Pseudomonas aeruginosa dbpA, RNA helicase DbpA [Q9I663]

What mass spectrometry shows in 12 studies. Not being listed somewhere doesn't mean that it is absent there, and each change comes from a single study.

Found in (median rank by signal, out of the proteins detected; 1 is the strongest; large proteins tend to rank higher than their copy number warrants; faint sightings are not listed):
  cultured cells (Pseudomonas aeruginosa with Pseudomonas phage phiKZ)  no. 980 of 3000 (2 studies, 830 to 1100)
  cultured cells (Pseudomonas aeruginosa with Pseudomonas phage WCHPA-P1)  no. 1100 of 3400 (1 study)
  cultured cells  no. 1200 of 3300 (9 studies, middle half 1000 to 1500)

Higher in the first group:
  Pseudomonas aeruginosa cultured in LB medium to early stationary phase; oxaborole-resistant mutant 10 vs wild type: 1.7× (n=4)
  Pseudomonas aeruginosa cultured in LB medium to early stationary phase; oxaborole-resistant mutant 11 vs wild type: 1.6× (n=4)